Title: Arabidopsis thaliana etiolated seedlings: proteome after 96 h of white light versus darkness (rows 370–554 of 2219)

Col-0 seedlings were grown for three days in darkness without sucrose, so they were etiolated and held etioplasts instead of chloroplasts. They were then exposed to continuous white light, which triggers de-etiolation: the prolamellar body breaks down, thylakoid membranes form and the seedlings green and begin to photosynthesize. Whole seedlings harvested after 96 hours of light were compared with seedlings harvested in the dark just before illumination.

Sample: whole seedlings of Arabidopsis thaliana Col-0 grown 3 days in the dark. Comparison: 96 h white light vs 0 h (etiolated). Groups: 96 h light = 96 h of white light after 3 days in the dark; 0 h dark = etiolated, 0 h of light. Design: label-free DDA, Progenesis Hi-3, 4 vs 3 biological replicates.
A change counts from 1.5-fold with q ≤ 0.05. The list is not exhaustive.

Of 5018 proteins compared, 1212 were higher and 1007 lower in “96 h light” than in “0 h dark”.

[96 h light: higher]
• CDSP32 (Thioredoxin-like protein CDSP32, chloroplastic) [Q9SGS4] | 9.5-fold
• At2g16940 (At2g16940) [AT2G16940] | 9.5-fold
• At2g26340 (Expressed protein) [AT2G26340] | 9.4-fold
• ATHX (Thioredoxin X, chloroplastic) [Q8LD49] | 9.4-fold
• PNSB1 (Photosynthetic NDH subunit of subcomplex B 1, chloroplastic) [Q9S9N6] | 9.4-fold
• GLU1 (Ferredoxin-dependent glutamate synthase 1, chloroplastic/mitochondrial) [Q9ZNZ7] | 9.3-fold
• FACT (Fatty alcohol:caffeoyl-CoA acyltransferase) [Q9FFQ7] | 9.3-fold
• At2g34460 (Uncharacterized protein At2g34460, chloroplastic) [Q8H124] | 9.3-fold
• DEGP5 (Protease Do-like 5, chloroplastic) [Q9SEL7] | 9.3-fold
• RPS6 (Small ribosomal subunit protein bS6c) [Q8VY91] | 9.3-fold
• KLCR2 (Protein KINESIN LIGHT CHAIN-RELATED 2) [Q9LII8] | 9.2-fold
• At3g04650 (AT3g04650/F7O18_13) [AT3G04650] | 9.2-fold
• At5g08650 (Translation factor GUF1 homolog, chloroplastic) [Q9FNM5] | 9.1-fold
• RPL17 (Large ribosomal subunit protein bL17c) [Q9M385] | 9.1-fold
• SECA1 (Protein translocase subunit SECA1, chloroplastic) [Q9SYI0] | 9.1-fold
• HEMA1/HEMA3 (Glutamyl-tRNA reductase 1, chloroplastic) [P42804] | 9.1-fold
• At4g39970 (Haloacid dehalogenase-like hydrolase domain-containing protein At4g39970) [Q680K2] | 9.1-fold
• ABCF5/ABCF2 (ABC transporter F family member 5) [Q9LV93] | 9-fold
• STN8 (Serine/threonine-protein kinase STN8, chloroplastic) [Q9LZV4] | 9-fold
• PER16 (Peroxidase 16) [Q96518] | 9-fold
• TIC20-II (Protein TIC 20-II, chloroplastic) [O82251] | 8.9-fold
• rpl22 (Large ribosomal subunit protein uL22c) [P56795] | 8.9-fold
• APR2 (5'-adenylylsulfate reductase 2, chloroplastic) [P92981] | 8.8-fold
• CAD7/CAD8 (Cinnamyl alcohol dehydrogenase 7) [Q02971] | 8.8-fold
• PNSL3 (Photosynthetic NDH subunit of lumenal location 3, chloroplastic) [Q9SGH4] | 8.8-fold
• At1g77930 (J domain-containing protein) [AT1G77930] | 8.8-fold
• DJ1F (DJ-1 protein homolog F) [Q9M1G8] | 8.7-fold
• At4g02530 (Thylakoid lumenal 16.5 kDa protein, chloroplastic) [O22773] | 8.7-fold
• WCRKC1 (Thioredoxin-like 3-1, chloroplastic) [Q9FG36] | 8.6-fold
• HPR (Glycerate dehydrogenase HPR, peroxisomal) [Q9C9W5] | 8.6-fold
• HCF164 (Thioredoxin-like protein HCF164, chloroplastic) [O23166] | 8.6-fold
• At1g71500 (Uncharacterized protein At1g71500) [AT1G71500] | 8.5-fold
• TNO1 (Trans-Golgi network-localized SYP41-interacting protein 1) [F4I9A2] | 8.5-fold
• At3g29760 (Mitochondrial import inner membrane translocase subunit TIM50) [AT3G29760] | 8.4-fold
• At5g02940 (Putative ion channel POLLUX-like 1) [Q8VZM7] | 8.4-fold
• GRIP (Protein GRIP) [Q8S2T0] | 8.4-fold
• CAS (Calcium sensing receptor, chloroplastic) [Q9FN48] | 8.4-fold
• AT5G03880.1 | 8.4-fold
• At2g47710 (Adenine nucleotide alpha hydrolases-like superfamily protein) [AT2G47710] | 8.3-fold
• At4g10000 (Thioredoxin family protein) [AT4G10000] | 8.2-fold
• At1g06690 (Uncharacterized oxidoreductase At1g06690, chloroplastic) [Q94A68] | 8.2-fold
• PDE338 (Protein PIGMENT DEFECTIVE 338, chloroplastic) [Q9M9H4] | 8.2-fold
• CHI3 (Probable chalcone--flavanone isomerase 3) [Q8VZW3] | 8.2-fold
• FTSH5 (ATP-dependent zinc metalloprotease FTSH 5, chloroplastic) [Q9FH02] | 8.2-fold
• BAM2 (Beta-amylase 2, chloroplastic) [O65258] | 8.2-fold
• PSB27-1 (Photosystem II repair protein PSB27-H1, chloroplastic) [Q9LR64] | 8.2-fold
• At3g59040 (Pentatricopeptide repeat-containing protein At3g59040) [Q9LYT2] | 8.2-fold
• petA (Cytochrome f) [P56771] | 8.1-fold
• RPL4 (Large ribosomal subunit protein uL4c) [O50061] | 8.1-fold
• At4g27700 (Rhodanese-like domain-containing protein 14, chloroplastic) [Q94A65] | 8.1-fold
• TYRAAT2/TYRAAT1 (Arogenate dehydrogenase 2, chloroplastic) [Q9LMR3] | 8.1-fold
• CBSX2 (CBS domain-containing protein CBSX2, chloroplastic) [Q9C5D0] | 8.1-fold
• PTAC6 (PLASTID TRANSCRIPTIONALLY ACTIVE protein 6, chloroplastic) [Q9XI19] | 8-fold
• SBE2.2 (1,4-alpha-glucan-branching enzyme 2-2, chloroplastic/amyloplastic) [Q9LZS3] | 8-fold
• TIC55 (Protein TIC 55, chloroplastic) [Q9SK50] | 8-fold
• OVA4 (Tryptophan--tRNA ligase, chloroplastic/mitochondrial) [Q8RXE9] | 8-fold
• LSF2 (Phosphoglucan phosphatase LSF2, chloroplastic) [Q9SRK5] | 8-fold
• PGRL1A (PGR5-like protein 1A, chloroplastic) [Q8H112] | 8-fold
• PNSB2 (Photosynthetic NDH subunit of subcomplex B 2, chloroplastic) [Q94AQ8] | 7.9-fold
• INVE (Alkaline/neutral invertase E, chloroplastic) [Q9FK88] | 7.9-fold
• UGT78D2 (Flavonol 3-O-glucosyltransferase) [Q9LFJ8] | 7.9-fold
• rps2 (Small ribosomal subunit protein uS2c) [P56797] | 7.9-fold
• At1g52510 ((thale cress) hypothetical protein) [AT1G52510] | 7.8-fold
• SSL4 (Protein STRICTOSIDINE SYNTHASE-LIKE 4) [Q9SD07] | 7.8-fold
• MRS2-11 (Magnesium transporter MRS2-11, chloroplastic) [Q058N4] | 7.8-fold
• LSMT-L ([Fructose-bisphosphate aldolase]-lysine N-methyltransferase, chloroplastic) [Q9XI84] | 7.8-fold
• rps15 (Small ribosomal subunit protein uS15c) [P56805] | 7.8-fold
• MET1 (Protein MET1, chloroplastic) [Q94BS2] | 7.8-fold
• DPE1 (4-alpha-glucanotransferase DPE1, chloroplastic/amyloplastic) [Q9LV91] | 7.7-fold
• ABC1K3 (Protein ACTIVITY OF BC1 COMPLEX KINASE 3, chloroplastic) [Q9MA15] | 7.7-fold
• GT-2 (Trihelix transcription factor GT-2) [Q39117] | 7.6-fold
• F3H (Naringenin,2-oxoglutarate 3-dioxygenase) [Q9S818] | 7.6-fold
• SCPL48/SCPL47 (Serine carboxypeptidase-like 48) [Q56WF8] | 7.6-fold
• TKL-1 (Transketolase-1, chloroplastic) [Q8RWV0] | 7.6-fold
• At1g35340 (ATP-dependent protease La (LON) domain protein) [AT1G35340] | 7.5-fold
• LFNR1 (Ferredoxin--NADP reductase, leaf isozyme 1, chloroplastic) [Q9FKW6] | 7.4-fold
• At1g32220 (Uncharacterized protein At1g32220, chloroplastic) [Q9FVR6] | 7.4-fold
• FTSH1 (ATP-dependent zinc metalloprotease FTSH 1, chloroplastic) [Q39102] | 7.4-fold
• TUFA (Elongation factor Tu, chloroplastic) [P17745] | 7.4-fold
• At3g24190 (AT3g24190/MUJ8_17) [AT3G24190] | 7.3-fold
• CYP38 (Peptidyl-prolyl cis-trans isomerase CYP38, chloroplastic) [Q9SSA5] | 7.3-fold
• At1g29700 ((thale cress) hypothetical protein) [AT1G29700] | 7.3-fold
• At3g07670 (Rubisco methyltransferase family protein) [AT3G07670] | 7.3-fold
• CHLI2 (Magnesium-chelatase subunit ChlI-2, chloroplastic) [Q5XF33] | 7.3-fold
• At3g09050 (8-amino-7-oxononanoate synthase) [AT3G09050] | 7.2-fold
• CBBY (CBBY-like protein) [Q94K71] | 7.2-fold
• PMDH2 (Malate dehydrogenase 2, peroxisomal) [Q9ZP05] | 7.1-fold
• PCR8 (Protein PLANT CADMIUM RESISTANCE 8) [Q9M815] | 7.1-fold
• TL29 (Thylakoid lumenal 29 kDa protein, chloroplastic) [P82281] | 7.1-fold
• CHLD (Magnesium-chelatase subunit ChlD, chloroplastic) [Q9SJE1] | 7.1-fold
• AT1G71920.2 | 7.1-fold
• FKBP19 (Peptidyl-prolyl cis-trans isomerase FKBP19, chloroplastic) [Q9LYR5] | 7.1-fold
• ADNT1/COAC1/COAC2 (Mitochondrial adenine nucleotide transporter ADNT1) [O04619] | 7.1-fold

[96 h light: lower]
• At3g53040 (Late embryogenesis abundant protein At3g53040) [Q9LF88] | 4.8-fold
• SCYL2B/SCYL2A (SCY1-like protein 2 B) [Q9C9H8] | 4.8-fold
• At3g01570 (Oleosin 5) [Q9SS98] | 4.8-fold
• At1g09500 (AT1G09500 protein) [AT1G09500] | 4.8-fold
• IPUT1 (Inositol phosphorylceramide glucuronosyltransferase 1) [Q8GWB7] | 4.7-fold
• At1g29025 (Calcium-binding EF-hand family protein) [AT1G29025] | 4.7-fold
• AT1G04130.1 | 4.7-fold
• At2g26230 (Uricase) [O04420] | 4.7-fold
• GSTU22 (Glutathione S-transferase U22) [Q8GYM1] | 4.7-fold
• PP16-2 (16 kDa phloem protein 2) [Q9C8S6] | 4.6-fold
• At1g07645 (DSI-1VOC) [AT1G07645] | 4.6-fold
• STKL1/STKL2 (Transcription factor STKL1) [Q8LG05] | 4.6-fold
• PICBP (Calmodulin binding protein PICBP) [A0A1P8BH59] | 4.6-fold
• At1g16870 (Small ribosomal subunit protein mS29) [AT1G16870] | 4.6-fold
• LEA46 (Late embryogenesis abundant protein 46) [Q9FG31] | 4.5-fold
• MSBP1 (Membrane steroid-binding protein 1) [Q9XFM6] | 4.5-fold
• NIC1 (Nicotinamidase 1) [Q8S8F9] | 4.5-fold
• At4g37920 (Uncharacterized protein At4g37920) [Q84WN0] | 4.5-fold
• At5g42290 (Uncharacterized protein) [AT5G42290] | 4.5-fold
• LEA29 (Late embryogenesis abundant protein 29) [Q9LW12] | 4.5-fold
• At5g43390 (Plant/T31B5-30 protein) [AT5G43390] | 4.5-fold
• AT5G47950.1 | 4.5-fold
• IOS1 (LRR receptor-like serine/threonine-protein kinase IOS1) [Q9C8I6] | 4.5-fold
• At4g18070 (AT4G18070 protein) [AT4G18070] | 4.5-fold
• At1g54860 ((thale cress) hypothetical protein) [AT1G54860] | 4.5-fold
• At4g10050 (Protein phosphatase methylesterase 1) [AT4G10050] | 4.4-fold
• AT5G46950.1 | 4.4-fold
• BAM5 (Beta-amylase 5) [P25853] | 4.4-fold
• At1g48210 (Protein kinase superfamily protein) [AT1G48210] | 4.3-fold
• At1g12010 (1-aminocyclopropane-1-carboxylate oxidase 3) [O65378] | 4.3-fold
• AT2G29540.1 | 4.3-fold
• At2g42560 (Seed maturation protein) [AT2G42560] | 4.3-fold
• THE1 (Receptor-like protein kinase THESEUS 1) [Q9LK35] | 4.3-fold
• At4g21020 (Late embryogenesis abundant protein (LEA) family protein) [AT4G21020] | 4.3-fold
• SNL2 (Paired amphipathic helix protein Sin3-like 2) [Q9LFQ3] | 4.2-fold
• At1g61100 (Disease resistance protein (TIR class)) [AT1G61100] | 4.2-fold
• BGLU40 (Beta-glucosidase 40) [Q9FZE0] | 4.2-fold
• AT3G22950.1 | 4.2-fold
• At5g55050 (GDSL esterase/lipase At5g55050) [Q9FIA1] | 4.1-fold
• BHLH129 (Transcription factor bHLH129) [Q9ZW81] | 4.1-fold
• GRP3S (Glycine-rich protein 3 short isoform) [Q9ZSJ6] | 4.1-fold
• At4g26620 (Sucrase-like protein) [AT4G26620] | 4.1-fold
• TOL5 (TOM1-like protein 5) [Q9FFQ0] | 4-fold
• XTH8 (Probable xyloglucan endotransglucosylase/hydrolase protein 8) [Q8L9A9] | 4-fold
• UGD4 (UDP-glucose 6-dehydrogenase 4) [Q9FM01] | 4-fold
• ECH2 (Enoyl-CoA hydratase 2, peroxisomal) [Q8VYI3] | 4-fold
• SRK2F (Serine/threonine-protein kinase SRK2F) [Q9SMQ4] | 4-fold
• At4g25580 (CAP160 protein) [AT4G25580] | 4-fold
• At1g79990 (Coatomer subunit beta'-1) [Q9CAA0] | 3.9-fold
• TT10 (Laccase-15) [Q84J37] | 3.9-fold
• At5g40420 (Oleosin 21.2 kDa) [Q39165] | 3.9-fold
• VHA-c''2/VHA-c''1 (V-type proton ATPase subunit c''2) [Q9SLA2] | 3.9-fold
• STR18 (Thiosulfate sulfurtransferase 18) [Q9FKW8] | 3.9-fold
• EXLA2 (Expansin-like A2) [Q9SVE5] | 3.9-fold
• ATG18H (Autophagy-related protein 18h) [Q8H1Q5] | 3.9-fold
• PIP1-5/PIP2-5 (Probable aquaporin PIP1-5) [Q8LAA6] | 3.9-fold
• UGE3 (Bifunctional UDP-glucose 4-epimerase and UDP-xylose 4-epimerase 3) [Q8LDN8] | 3.9-fold
• UXT3 (UDP-xylose transporter 3) [Q8RXL8] | 3.9-fold
• EML3 (Protein EMSY-LIKE 3) [F4K2F0] | 3.8-fold
• SRFR1 (Suppressor of RPS4-RLD 1) [F4JS25] | 3.8-fold
• SOT8 (Cytosolic sulfotransferase 8) [Q9FX56] | 3.8-fold
• OBAP2A (Oil body-associated protein 2A) [Q941A4] | 3.8-fold
• TENA_E (Bifunctional TENA-E protein) [Q9ASY9] | 3.8-fold
• At5g01210 (AT5g01210/F7J8_190) [AT5G01210] | 3.7-fold
• MAP65-6 (65-kDa microtubule-associated protein 6) [Q9SIS3] | 3.7-fold
• At1g30570 (Probable receptor-like protein kinase At1g30570) [Q9SA72] | 3.7-fold
• NPF6.3 (Protein NRT1/ PTR FAMILY 6.3) [Q05085] | 3.7-fold
• At3g17940 (Aldose 1-epimerase) [AT3G17940] | 3.7-fold
• GET3C (ATPase GET3C) [Q5XF80] | 3.7-fold
• TBL37 (Protein trichome birefringence-like 37) [O22960] | 3.6-fold
• MSD2 (Superoxide dismutase [Mn] 2, mitochondrial) [Q9LYK8] | 3.6-fold
• AIG2LB (AIG2-like protein B) [Q9FIX1] | 3.6-fold
• CSD1 (Superoxide dismutase [Cu-Zn] 1) [P24704] | 3.6-fold
• RPP2C (Large ribosomal subunit protein P2x) [Q9LH85] | 3.6-fold
• DRT100 (DNA damage-repair/toleration protein DRT100) [Q00874] | 3.6-fold
• At3g03590 (DM2 domain-containing protein) [AT3G03590] | 3.6-fold
• ECHIA (Probable enoyl-CoA hydratase 1, peroxisomal) [Q6NL24] | 3.6-fold
• PME2 (Pectinesterase 2) [Q42534] | 3.6-fold
• AT5G66920.1 | 3.6-fold
• At5g01300 (PEBP (Phosphatidylethanolamine-binding protein) family protein) [AT5G01300] | 3.5-fold
• TUBB1 (Tubulin beta-1 chain) [P12411] | 3.5-fold
• At3g07680 (Transmembrane emp24 domain-containing protein p24beta2) [Q9S7M9] | 3.5-fold
• DEX1 (Protein DEFECTIVE IN EXINE FORMATION 1) [F4IYM4] | 3.5-fold
• CSN2 (COP9 signalosome complex subunit 2) [Q8W207] | 3.5-fold
• At1g05350 (Ubiquitin-like modifier-activating enzyme 5) [O23034] | 3.5-fold
• At3g15280 ((thale cress) hypothetical protein) [AT3G15280] | 3.5-fold
• TOL9 (TOM1-like protein 9) [Q8L860] | 3.5-fold
• NRT3.1 (High-affinity nitrate transporter 3.1) [Q9FGS5] | 3.5-fold
• ACX2 (Acyl-coenzyme A oxidase 2, peroxisomal) [O65201] | 3.5-fold
• At1g07040 (2-oxoadipate dioxygenase/decarboxylase, chloroplastic) [Q9LMJ7] | 3.5-fold
• At5g08160 (non-specific serine/threonine protein kinase) [AT5G08160] | 3.5-fold
• AT2S1 (2S seed storage protein 1) [P15457] | 3.5-fold